f-cup, Flyers-cup, isoform F, Drosophila melanogaster

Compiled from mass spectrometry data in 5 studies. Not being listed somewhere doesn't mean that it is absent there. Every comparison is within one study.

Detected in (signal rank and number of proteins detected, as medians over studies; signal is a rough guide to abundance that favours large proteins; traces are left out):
prepupa — no. 1700 of 6900 (1 study)
larva — no. 1900 of 5000 (1 study)
testis — no. 2900 of 5700 (1 study)
head — no. 3500 of 5800 (2 studies, 2800 to 4200)

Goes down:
salm knockdown vs wild type — indirect flight muscles of adult Drosophila melanogaster — 2.3× (n=2)